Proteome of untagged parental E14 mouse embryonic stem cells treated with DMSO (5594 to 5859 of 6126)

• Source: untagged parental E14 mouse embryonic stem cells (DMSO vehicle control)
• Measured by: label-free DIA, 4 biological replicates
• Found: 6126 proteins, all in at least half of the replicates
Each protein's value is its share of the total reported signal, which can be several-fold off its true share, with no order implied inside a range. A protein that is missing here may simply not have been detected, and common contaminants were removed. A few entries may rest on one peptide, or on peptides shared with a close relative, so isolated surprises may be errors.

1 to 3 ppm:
gene name,name
Abl1,Tyrosine-protein kinase ABL1
Ablim2,Actin-binding LIM protein 2
Acot1/Acot6/Acot2,Acyl-coenzyme A thioesterase 1
Actg1,"Actin, cytoplasmic 2"
Adck1,AarF domain-containing protein kinase 1
Aida,"Axin interactor, dorsalization-associated protein"
Alg9,"Alpha-1,2-mannosyltransferase ALG9"
Apba3,Amyloid-beta A4 precursor protein-binding family A member 3
Aplp2,Amyloid beta precursor like protein 2
Arfrp1,ADP-ribosylation factor-related protein 1
Asxl1,Polycomb group protein ASXL1
Atat1,Alpha-tubulin N-acetyltransferase 1
Atg13,Autophagy-related protein 13
Atmin,ATM interactor
Atp9b,Probable phospholipid-transporting ATPase IIB
Atrip,ATR-interacting protein
Aup1,Lipid droplet-regulating VLDL assembly factor AUP1
Bahd1,Bromo adjacent homology domain-containing 1 protein
Baz1a,Bromodomain adjacent to zinc finger domain protein 1A
Bbc3,Bcl-2-binding component 3
Bet1l,BET1-like protein
Bloc1s2,Biogenesis of lysosome-related organelles complex 1 subunit 2
Borcs6,BLOC-1-related complex subunit 6
Brf1,Transcription factor IIIB 90 kDa subunit
Capn2,Calpain-2 catalytic subunit
Cbln4,Cerebellin-4
Cbx6,Chromobox protein homolog 6
Ccdc102a,Coiled-coil domain-containing protein 102A
Ccdc71,Coiled-coil domain-containing protein 71
Ccdc90b,"Coiled-coil domain-containing protein 90B, mitochondrial"
Ccne1,G1/S-specific cyclin-E1
Cdc123,Translation initiation factor eIF2 assembly protein
Cdc25a,M-phase inducer phosphatase 1
Cdh20,Cadherin-20
Cenpw,Centromere protein W
Cep112,Centrosomal protein of 112 kDa
Cep135,Centrosomal protein of 135 kDa
Cep152,Centrosomal protein of 152 kDa
Cep170b,Centrosomal protein of 170 kDa protein B
Cep20,Centrosomal protein 20
Cept1,Choline/ethanolaminephosphotransferase 1
Cers4,Ceramide synthase 4
Chd6,Chromodomain-helicase-DNA-binding protein 6
Chid1,Chitinase domain-containing protein 1
Cluap1,Clusterin-associated protein 1
Cox7a1,"Cytochrome c oxidase subunit 7A1, mitochondrial"
Crabp2/Crabp1,Cellular retinoic acid-binding protein 2
Cttnbp2,Cortactin-binding protein 2
Dbf4,Protein DBF4 homolog A
Ddx55,ATP-dependent RNA helicase DDX55
Dennd2a,DENN domain-containing protein 2A
Dennd2c,DENN domain-containing protein 2C
Des,Desmin
Dnmt3l,DNA (cytosine-5)-methyltransferase 3-like
Dpp4,Dipeptidyl peptidase 4
Dtna,Dystrobrevin alpha
Dync2li1,Cytoplasmic dynein 2 light intermediate chain 1
Eaf1,ELL-associated factor 1
Elf1,ETS-related transcription factor Elf-1
Elof1,Transcription elongation factor 1 homolog
Ercc1,DNA excision repair protein ERCC-1
Ercc6l2,DNA excision repair protein ERCC-6-like 2
Ergic3,Endoplasmic reticulum-Golgi intermediate compartment protein 3
Etv3,ETS translocation variant 3
Eya3,Protein phosphatase EYA3
Fahd1,"Oxaloacetate tautomerase FAHD1, mitochondrial"
Fancm,Fanconi anemia group M protein homolog
Fbxl20,F-box/LRR-repeat protein 20
Fcho1,F-BAR domain only protein 1
Fer,Tyrosine-protein kinase Fer
Fez2,Fasciculation and elongation protein zeta-2
Fig4,Polyphosphoinositide phosphatase
Fndc3b,Fibronectin type III domain-containing protein 3B
Ggcx,Vitamin K-dependent gamma-carboxylase
Ggnbp2,Gametogenetin-binding protein 2
Gtf2h3,General transcription factor IIH subunit 3
Hacl1,2-hydroxyacyl-CoA lyase 1
Hdac4,Histone deacetylase 4
Hip1r,Huntingtin-interacting protein 1-related protein
Homer1,Homer protein homolog 1
Hsf2,Heat shock factor protein 2
Hspa13,Heat shock 70 kDa protein 13
Ift81,Intraflagellar transport protein 81 homolog
Ing1,Inhibitor of growth protein 1
Ing3,Inhibitor of growth protein 3
Ipo8,Importin-8
Iqcj-Schip1/Schip1,IQCJ-SCHIP1 readthrough transcript protein
Ireb2,Iron-responsive element-binding protein 2
Jtb,Protein JTB
Kif5a/Kif5b,Kinesin heavy chain isoform 5A
Klf3,Krueppel-like factor 3
Klf9,Krueppel-like factor 9
Klhl7,Kelch-like protein 7
Lipt2,"Octanoyl-[acyl-carrier-protein]:protein N-octanoyltransferase LIPT2, mitochondrial"
Lrif1,Ligand-dependent nuclear receptor-interacting factor 1
Lztr1,Leucine-zipper-like transcriptional regulator 1
Manba,Beta-mannosidase
Map3k19,Mitogen-activated protein kinase kinase kinase 19
Mapk8ip3,C-Jun-amino-terminal kinase-interacting protein 3
Mapkapk3,MAP kinase-activated protein kinase 3
Mcfd2,Multiple coagulation factor deficiency protein 2 homolog
Med28,Mediator of RNA polymerase II transcription subunit 28
Med31,Mediator of RNA polymerase II transcription subunit 31
Mettl15,12S rRNA N(4)-cytidine methyltransferase METTL15
Mfsd1,Lysosomal dipeptide transporter MFSD1
Mier2,Mesoderm induction early response protein 2
Mif4gd,MIF4G domain-containing protein
Mios,GATOR2 complex protein MIOS
Mis18a,Protein Mis18-alpha
Mpc2,Mitochondrial pyruvate carrier 2
Msi2,RNA-binding protein Musashi homolog 2
Mtif2,"Translation initiation factor IF-2, mitochondrial"
Mtln,Mitoregulin
Myh14,Myosin-14
Myo7a,Unconventional myosin-VIIa
Naprt,Nicotinate phosphoribosyltransferase
Nckap5l,Nck-associated protein 5-like
Ndufa11,NADH dehydrogenase [ubiquinone] 1 alpha subcomplex subunit 11
Neil2,Endonuclease 8-like 2
Neo1,Neogenin
Nfat5,Nuclear factor of activated T-cells 5
Nfic,Nuclear factor 1 C-type
Ngly1,Peptide-N(4)-(N-acetyl-beta-glucosaminyl)asparagine amidase
Nol3,Nucleolar protein 3
Nova1,RNA-binding protein Nova-1
Npc1,NPC intracellular cholesterol transporter 1
Nprl3,GATOR1 complex protein NPRL3
Nr3c1,Glucocorticoid receptor
Nt5c3a,Cytosolic 5'-nucleotidase 3A
Nucb2,Nucleobindin-2
Nudt17,m7GpppN-mRNA hydrolase NUDT17
Nupr1,Nuclear protein 1
Opa3,Optic atrophy 3 protein homolog
Pacs1,Phosphofurin acidic cluster sorting protein 1
Parp12,Protein mono-ADP-ribosyltransferase PARP12
Pars2,"Probable proline--tRNA ligase, mitochondrial"
Pcif1,mRNA (2'-O-methyladenosine-N(6)-)-methyltransferase
Pcmtd2,Protein-L-isoaspartate O-methyltransferase domain-containing protein 2
Pde4dip,Myomegalin
Pggt1b,Geranylgeranyl transferase type-1 subunit beta
Pi15,Peptidase inhibitor 15
Pigs/Dhx58,GPI-anchor transamidase component PIGS
Plcd1,"1-phosphatidylinositol 4,5-bisphosphate phosphodiesterase delta-1"
Plin2,Perilipin-2
Prdm15,PR domain zinc finger protein 15
Prodh,"Proline dehydrogenase 1, mitochondrial"
Prorp,Mitochondrial ribonuclease P catalytic subunit
Prxl2a,Peroxiredoxin-like 2A
Psen2,Presenilin-2
Ptdss2,Phosphatidylserine synthase 2
Ptp4a2,Protein tyrosine phosphatase type IVA 2
Ptprg,Receptor-type tyrosine-protein phosphatase gamma
Q3TEI4,Uncharacterized protein C15orf39 homolog
Q9CX25,Uncharacterized protein C10orf143 homolog
R3hdm2,R3H domain-containing protein 2
Rab19,Ras-related protein Rab-19
Rab3ip,Rab-3A-interacting protein
Rabl2,Rab-like protein 2A
Rai1,Retinoic acid-induced protein 1
Ralbp1,RalA-binding protein 1
Rap1gap,Rap1 GTPase-activating protein 1
Rap2a,Ras-related protein Rap-2a
Rap2c,Ras-related protein Rap-2c
Rarg,Retinoic acid receptor gamma
Rasgrp2,RAS guanyl-releasing protein 2
Rbl1,Retinoblastoma-like protein 1
Rbsn,Rabenosyn-5
Rcor3,REST corepressor 3
Recql,ATP-dependent DNA helicase Q1
Reep1,Receptor expression-enhancing protein 1
Rel,Proto-oncogene c-Rel
Repin1,DNA-binding protein REPIN1
Rev3l,DNA polymerase zeta catalytic subunit
Rgl2,Ral guanine nucleotide dissociation stimulator-like 2
Rhbdf2,Inactive rhomboid protein 2
Rhob,Rho-related GTP-binding protein RhoB
Ric1,Guanine nucleotide exchange factor subunit RIC1
Rilpl1,RILP-like protein 1
Ripor1,Rho family-interacting cell polarization regulator 1
Rlig1,RNA ligase 1
Rnf111,E3 ubiquitin-protein ligase Arkadia
Rnf17,RING finger protein 17
Ror2,Tyrosine-protein kinase transmembrane receptor ROR2
Rpgrip1l,Protein fantom
Rpp25l,Ribonuclease P protein subunit p25-like protein
Rps6ka4,Ribosomal protein S6 kinase alpha-4
Rps6ka6,Ribosomal protein S6 kinase alpha-6
Rufy1,RUN and FYVE domain-containing protein 1
Rwdd2b,RWD domain-containing protein 2B
Rxrb,Retinoic acid receptor RXR-beta
Sbno2,Protein strawberry notch homolog 2
Scfd2,Sec1 family domain-containing protein 2
Secisbp2l,Selenocysteine insertion sequence-binding protein 2-like
Selenow,Selenoprotein W
Septin6,Septin-6
Setdb2,Histone-lysine N-methyltransferase SETDB2
Sh2b3,SH2B adapter protein 3
Shank3,SH3 and multiple ankyrin repeat domains protein 3
Shprh,E3 ubiquitin-protein ligase SHPRH
Siae,Sialate O-acetylesterase
Simc1,SUMO-interacting motif-containing protein 1
Slc39a6,Zinc transporter ZIP6
Slc39a7,Zinc transporter SLC39A7
Slx4,Structure-specific endonuclease subunit SLX4
Snap47,Synaptosomal-associated protein 47
Spg11,Spatacsin
Sphk2,Sphingosine kinase 2
Spint1,Kunitz-type protease inhibitor 1
Srxn1,Sulfiredoxin-1
Stim2,Stromal interaction molecule 2
Stmn4,Stathmin-4
Syce1,Synaptonemal complex central element protein 1
Tab3,TGF-beta-activated kinase 1 and MAP3K7-binding protein 3
Tbc1d5,TBC1 domain family member 5
Tdp1,Tyrosyl-DNA phosphodiesterase 1
Tgfbr1,TGF-beta receptor type-1
Tgoln1,Trans-Golgi network integral membrane protein 1
Thumpd2,U6 snRNA (guanine-N(2))-methyltransferase THUMPD2
Tiam1,Rho guanine nucleotide exchange factor TIAM1
Tm9sf3,Transmembrane 9 superfamily member 3
Tmcc1,Transmembrane and coiled-coil domains protein 1
Tmem106b,Transmembrane protein 106B
Tmem131l,Transmembrane protein 131-like
Tmem183,Transmembrane protein 183
Tmod2,Tropomodulin-2
Tnfrsf21,Tumor necrosis factor receptor superfamily member 21
Togaram1,TOG array regulator of axonemal microtubules protein 1
Tpbg,Trophoblast glycoprotein
Tppp3,Tubulin polymerization-promoting protein family member 3
Trerf1,Transcriptional-regulating factor 1
Trim37,E3 ubiquitin-protein ligase TRIM37
Trmu,Mitochondrial tRNA-specific 2-thiouridylase 1
Trp53inp1,Tumor protein p53-inducible nuclear protein 1
Trps1,Zinc finger transcription factor Trps1
Tspan14,Tetraspanin-14
Tstd2,Thiosulfate sulfurtransferase/rhodanese-like domain-containing protein 2
Ttl,Tubulin--tyrosine ligase
Ttll4,Tubulin monoglutamylase TTLL4
Tyro3,Tyrosine-protein kinase receptor TYRO3
Tyw5,tRNA wybutosine-synthesizing protein 5
Ube2q1,Ubiquitin-conjugating enzyme E2 Q1
Usp11,Ubiquitin carboxyl-terminal hydrolase 11
Usp3,Ubiquitin carboxyl-terminal hydrolase 3
Usp30,Ubiquitin carboxyl-terminal hydrolase 30
Usp45,Ubiquitin carboxyl-terminal hydrolase 45
Vamp7,Vesicle-associated membrane protein 7
Vmp1,Vacuole membrane protein 1
Vps18,Vacuolar protein sorting-associated protein 18 homolog
Vps26c,Vacuolar protein sorting-associated protein 26C
Vwa8,von Willebrand factor A domain-containing protein 8
Wdcp,WD repeat and coiled-coil-containing protein
Wdr59,GATOR2 complex protein WDR59
Wnk3,Serine/threonine-protein kinase WNK3
Xpc,DNA repair protein complementing XP-C cells homolog
Zbtb1,Zinc finger and BTB domain-containing protein 1
Zbtb17,Zinc finger and BTB domain-containing protein 17
Zbtb48,Zinc finger and BTB domain-containing protein 48
Zbtb7a,Zinc finger and BTB domain-containing protein 7A
Zbtb9,Zinc finger and BTB domain-containing protein 9
Zcchc9,Zinc finger CCHC domain-containing protein 9
Zfp59,Zinc finger protein 59
Zfyve27,Protrudin
Znf22,Zinc finger protein 22
Znf276,Zinc finger protein 276
Znf513,Zinc finger protein 513
Zscan20,Zinc finger and SCAN domain-containing protein 20